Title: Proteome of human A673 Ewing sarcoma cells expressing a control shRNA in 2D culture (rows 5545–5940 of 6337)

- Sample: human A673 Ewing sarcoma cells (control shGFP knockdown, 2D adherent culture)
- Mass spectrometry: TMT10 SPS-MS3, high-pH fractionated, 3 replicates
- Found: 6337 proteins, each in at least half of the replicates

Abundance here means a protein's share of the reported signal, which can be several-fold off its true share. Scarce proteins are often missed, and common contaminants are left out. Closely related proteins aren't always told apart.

symbol	abundance (ppm)	detected_in
WDR91	3.8	3/3
HMGXB4	3.8	3/3
YAF2	3.8	3/3
RGL1	3.8	3/3
MRPS14	3.8	3/3
BUD13	3.8	3/3
KBTBD7	3.8	3/3
XYLT1	3.8	2/3
CORO6	3.8	2/3
OLFML3	3.8	3/3
RHBDF2	3.8	3/3
SPOP	3.8	3/3
PHAX	3.8	3/3
RNF126	3.8	3/3
ARL13B	3.8	3/3
DTX2	3.8	2/3
BCL2L2	3.8	2/3
RBMXL1	3.8	2/3
FGFR1	3.8	3/3
ZNF724	3.8	3/3
EXD2	3.7	3/3
PHRF1	3.7	3/3
ZBTB24	3.7	3/3
SPPL2B	3.7	3/3
SLMAP	3.7	3/3
GTF2A1	3.7	3/3
DDAH1	3.7	3/3
LRP11	3.7	3/3
SIK3	3.7	3/3
ALAD	3.7	3/3
KALRN	3.7	3/3
MREG	3.7	3/3
PAK1	3.7	3/3
FIRRM	3.7	3/3
HDAC4	3.7	3/3
POC5	3.7	3/3
AMZ2	3.7	3/3
FAM83G	3.7	3/3
PARD3	3.7	3/3
RPS6KA1	3.7	3/3
ATG2A	3.7	3/3
CCDC88C	3.7	3/3
RERE	3.7	3/3
FAM118A	3.7	3/3
MTF2	3.7	3/3
CLCN5	3.7	3/3
ZBTB14	3.7	3/3
SAMD1	3.7	2/3
SGTB	3.7	3/3
GFOD2	3.7	3/3
NCOA6	3.7	3/3
YAP1	3.7	3/3
CLMN	3.6	3/3
LPGAT1	3.6	3/3
COX19	3.6	3/3
PAN3	3.6	3/3
CFAP47	3.6	3/3
ING5	3.6	3/3
TMED8	3.6	3/3
CD82	3.6	3/3
AP1S3	3.6	3/3
SPINDOC	3.6	3/3
ADAM15	3.6	3/3
USP25	3.6	3/3
RIPOR1	3.6	3/3
SUCO	3.6	3/3
KDM1B	3.6	3/3
MAPRE3	3.6	3/3
ZSWIM8	3.6	3/3
RDH13	3.6	3/3
GEMIN6	3.6	3/3
ARID3A	3.6	3/3
CHKB	3.6	3/3
TXNIP	3.6	3/3
DAP	3.6	2/3
NCBP2AS2	3.6	3/3
ZNF592	3.5	3/3
ZFYVE9	3.5	3/3
RPS6KB2	3.5	3/3
SNX30	3.5	3/3
CHD6	3.5	3/3
NRG1	3.5	3/3
CIZ1	3.5	3/3
RECK	3.5	3/3
SLC39A11	3.5	3/3
IFITM3	3.5	3/3
TYK2	3.5	3/3
ALS2	3.5	3/3
PPFIBP1	3.5	3/3
TRIM16	3.4	3/3
TRMT13	3.4	2/3
CNOT4	3.4	3/3
GAA	3.4	3/3
CEP131	3.4	3/3
IFT172	3.4	3/3
CEP192	3.4	3/3
ZDHHC7	3.4	2/3
RNF170	3.4	3/3
KLHL13	3.4	3/3
KPTN	3.4	3/3
PFKFB3	3.4	3/3
LAMTOR5	3.4	3/3
CDK14	3.3	3/3
SDC4	3.3	3/3
GRK6	3.3	3/3
GBA2	3.3	3/3
PEDS1	3.3	3/3
EXTL2	3.3	3/3
CCS	3.3	3/3
ZFYVE1	3.3	3/3
ZFP2	3.3	2/3
ERBB4	3.3	3/3
AFF1	3.3	3/3
EMC9	3.3	3/3
FBXO38	3.3	3/3
INVS	3.3	2/3
ARHGEF17	3.3	3/3
ZNF480	3.3	3/3
FRS2	3.3	3/3
KCTD5	3.3	3/3
EGFR	3.3	3/3
CGREF1	3.3	3/3
KHNYN	3.3	2/3
WWP2	3.2	3/3
PALLD	3.2	3/3
NARF	3.2	3/3
TMEM164	3.2	3/3
SLC25A30	3.2	3/3
TCF3	3.2	3/3
PIP4P2	3.2	3/3
BLTP3B	3.2	3/3
NSUN5	3.2	3/3
LDHAL6A	3.2	2/3
SAYSD1	3.2	3/3
SLC25A26	3.2	3/3
SLITRK3	3.2	3/3
RPS6KA5	3.2	3/3
FITM2	3.2	3/3
CADM1	3.2	3/3
EVL	3.2	3/3
ARHGAP40	3.2	3/3
PMS2	3.2	3/3
RIPOR2	3.2	3/3
PTS	3.2	3/3
SPAST	3.2	3/3
OXR1	3.1	3/3
CPEB3	3.1	3/3
RPS19BP1	3.1	3/3
TSEN54	3.1	3/3
TMEM208	3.1	3/3
ZBTB40	3.1	2/3
ZNHIT2	3.1	3/3
ARHGAP19	3.1	3/3
N4BP1	3.1	3/3
DONSON	3.1	3/3
SDF2	3.1	3/3
NCOR2	3.1	3/3
ZNF618	3.1	2/3
CNEP1R1	3.1	3/3
VPS13B	3.1	3/3
CACUL1	3.1	3/3
TSR2	3.1	3/3
CFAP298	3.1	3/3
DCAF15	3.1	3/3
SSBP3	3.1	3/3
TMEM106C	3.1	3/3
NSMCE2	3.1	3/3
UGCG	3.1	3/3
MRFAP1	3	2/3
RAB20	3	3/3
TSEN15	3	3/3
CTIF	3	3/3
EVPL	3	2/3
SMYD4	3	2/3
EIF1AD	3	3/3
PPP1R3D	3	3/3
NPW	3	3/3
CNTNAP1	3	3/3
TNRC6A	3	3/3
TASOR	3	3/3
PTP4A1	3	3/3
CRELD2	3	3/3
KLHL26	3	3/3
DTNB	3	3/3
NACA2	3	2/3
ITFG2	3	3/3
PDK3	3	3/3
PCDHGA6	3	2/3
ADGRB3	3	3/3
RAD18	3	3/3
RABL2A	3	3/3
KIF4B	3	3/3
ARHGAP21	3	3/3
UBE3D	2.9	3/3
RAB15	2.9	3/3
DCP2	2.9	3/3
ANKRD54	2.9	3/3
ZHX1	2.9	3/3
FOXP4	2.9	3/3
SULT1A1	2.9	3/3
IL6ST	2.9	3/3
FAM169A	2.9	3/3
CBR3	2.9	3/3
BTN3A2	2.9	3/3
AP4E1	2.9	3/3
TMEM143	2.9	3/3
RHOC	2.9	3/3
CHML	2.9	3/3
MYL6B	2.9	3/3
WDR83	2.9	3/3
PCDH12	2.8	2/3
PRPH	2.8	2/3
MAG	2.8	2/3
N4BP2	2.8	3/3
ARNT	2.8	3/3
ACTN2	2.8	2/3
CMIP	2.8	3/3
LDB2	2.8	3/3
ZBTB1	2.8	3/3
TRIAP1	2.8	3/3
STARD3	2.8	2/3
PRR3	2.8	3/3
XPA	2.8	3/3
UNC80	2.8	2/3
DGKH	2.8	2/3
ESCO1	2.8	3/3
ANAPC10	2.8	3/3
IRF2BPL	2.8	3/3
NOP10	2.8	3/3
DSCC1	2.8	3/3
MAPK8	2.8	3/3
PCNX3	2.8	3/3
CSTF2T	2.8	3/3
MECP2	2.8	3/3
MIDEAS	2.8	3/3
STARD13	2.8	3/3
SLFN5	2.8	3/3
ANK3	2.7	2/3
KLHL11	2.7	3/3
COMMD10	2.7	3/3
NEIL2	2.7	3/3
NRGN	2.7	3/3
PPP2R2B	2.7	2/3
RNF130	2.7	2/3
MTCL2	2.7	2/3
SATB2	2.7	3/3
GUK1	2.7	3/3
CDH2	2.7	3/3
TANC1	2.7	3/3
AP5B1	2.7	3/3
AP4B1	2.7	3/3
FADS3	2.7	3/3
TBC1D10A	2.7	3/3
POTEJ	2.7	3/3
THBS1	2.7	3/3
TMCO3	2.7	2/3
KLHL22	2.7	3/3
FCF1	2.7	3/3
ZFHX3	2.6	3/3
KLHL42	2.6	3/3
SPRED1	2.6	3/3
TPM1	2.6	2/3
CEP97	2.6	3/3
PAWR	2.6	3/3
CCDC82	2.6	3/3
C11orf54	2.6	3/3
PCDHGC3	2.6	3/3
JAM2	2.6	3/3
ABL2	2.6	3/3
FAM193A	2.6	2/3
ZGPAT	2.6	3/3
MNAT1	2.6	3/3
NUS1	2.6	3/3
MYOF	2.6	3/3
DPY19L4	2.6	3/3
SELENOF	2.6	3/3
TRIM3	2.6	3/3
C2CD2L	2.6	3/3
ASL	2.6	3/3
OGDHL	2.6	3/3
RBM11	2.6	3/3
SPECC1	2.6	2/3
ZNF280D	2.5	3/3
TRIM38	2.5	3/3
NFX1	2.5	3/3
LUZP1	2.5	3/3
MED22	2.5	3/3
NDUFS6	2.5	3/3
FGL2	2.5	2/3
SPRYD7	2.5	3/3
CLTCL1	2.5	3/3
PI4K2B	2.5	3/3
LATS1	2.5	2/3
NFYB	2.5	3/3
PIK3C2G	2.5	2/3
ACAA1	2.5	3/3
DENND2A	2.5	2/3
SUV39H2	2.5	3/3
DAPK3	2.5	2/3
JAG2	2.5	3/3
PPP1R3A	2.5	3/3
CHPF	2.5	3/3
ALX4	2.5	3/3
VASH1	2.5	2/3
CUTC	2.5	3/3
ZNF131	2.4	3/3
ANKRD20A4P	2.4	2/3
MTRES1	2.4	3/3
NEK1	2.4	2/3
WDR47	2.4	3/3
TUBGCP6	2.4	3/3
EML3	2.4	3/3
BLOC1S1	2.4	3/3
CDC25C	2.4	3/3
SLC9A1	2.4	2/3
LPCAT2	2.4	3/3
SLC18B1	2.4	3/3
CHN1	2.4	3/3
ZNF507	2.4	3/3
MPRIP	2.4	3/3
BRCA1	2.4	3/3
POC1B	2.4	3/3
NCOA2	2.4	3/3
USP38	2.4	3/3
MIER1	2.4	3/3
L3MBTL3	2.4	3/3
MFSD5	2.4	3/3
INTS6L	2.4	2/3
WWC2	2.4	3/3
RPAP2	2.4	3/3
TEFM	2.4	3/3
ZFYVE19	2.3	3/3
POLR2M	2.3	3/3
IFT88	2.3	2/3
OBI1	2.3	3/3
FYCO1	2.3	3/3
UQCC4	2.3	3/3
ISG20L2	2.3	3/3
PEX6	2.3	3/3
VPS37B	2.3	3/3
EPHA5	2.3	3/3
TAX1BP1	2.3	3/3
OAS1	2.3	3/3
PUS7L	2.3	3/3
CLVS2	2.3	3/3
UBB	2.3	2/3
SMYD2	2.3	2/3
CHSY1	2.3	2/3
FLYWCH2	2.3	3/3
LIN7A	2.3	2/3
EMSY	2.3	3/3
RICTOR	2.3	3/3
RBMXL3	2.3	2/3
MOB3A	2.3	3/3
ZFYVE21	2.3	3/3
EIF2AK3	2.3	2/3
DIPK1A	2.3	3/3
RASA3	2.2	3/3
RIPK4	2.2	3/3
E2F4	2.2	3/3
AP4M1	2.2	3/3
FADD	2.2	3/3
BTBD1	2.2	2/3
ADGRA3	2.2	3/3
VPS54	2.2	3/3
HGSNAT	2.2	3/3
ELF4	2.2	3/3
SETD2	2.2	3/3
IGSF3	2.2	3/3
MKRN1	2.2	3/3
KMT2B	2.2	3/3
ASS1	2.2	3/3
MBD2	2.2	3/3
CPE	2.2	3/3
ZCCHC4	2.2	2/3
PEX26	2.2	3/3
TIMP3	2.2	3/3
PNPLA8	2.2	3/3
PLD6	2.2	3/3
SLC8A2	2.2	3/3
TUBE1	2.1	3/3
TNRC6B	2.1	3/3
SRSF12	2.1	3/3
GSE1	2.1	3/3
SEC61G	2.1	3/3
RNF26	2.1	3/3
FAM50B	2.1	2/3
WDR24	2.1	3/3
LAMA3	2.1	3/3
SMPD2	2.1	3/3
PCGF3	2.1	3/3
AGAP1	2.1	3/3
PWWP2A	2.1	3/3
RHOH	2.1	3/3
CBX4	2.1	3/3
BOLA1	2.1	2/3